Mpzl1, Myelin protein zero-like protein 1 in Rattus norvegicus

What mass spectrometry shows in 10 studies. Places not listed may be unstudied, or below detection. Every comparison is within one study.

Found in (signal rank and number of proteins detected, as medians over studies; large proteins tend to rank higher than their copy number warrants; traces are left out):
oligodendrocyte precursor cells: no. 2000 of 3400 (1 study)
trigeminal ganglion: no. 3000 of 4800 (1 study)
glomerulus: no. 3500 of 6200 (1 study)
R28 cells: no. 2900 of 4200 (1 study)
spinal cord: no. 4700 of 7100 (1 study)
heart: no. 4600 of 6700 (1 study)

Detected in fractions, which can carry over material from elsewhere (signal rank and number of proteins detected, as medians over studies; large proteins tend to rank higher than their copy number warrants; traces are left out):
cortical neurons, cell surface: no. 160 of 830 (1 study)
L6 myoblasts, membranes: no. 1500 of 6200 (1 study)

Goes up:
spontaneously hypertensive vs normotensive Wistar Kyoto rats at 30 weeks [cerebral arteries of spontaneously hypertensive rats vs cerebral arteries of Wistar Kyoto rats]: 1.6-fold (n=4)
NHE6 knockout vs wild type [hippocampus of 8.5-month-old male rats]: 1.6-fold (n=7)

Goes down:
1 day of differentiation vs undifferentiated myoblasts [membrane-enriched fraction of rat L6 myoblast cell line differentiated into myotubes]: 1.4-fold (n=3)
3 days of differentiation vs undifferentiated myoblasts [membrane-enriched fraction of rat L6 myoblast cell line differentiated into myotubes]: 1.9-fold (n=3)
7-day myotubes vs undifferentiated myoblasts [membrane-enriched fraction of rat L6 myoblast cell line differentiated into myotubes]: 2.1-fold (n=3)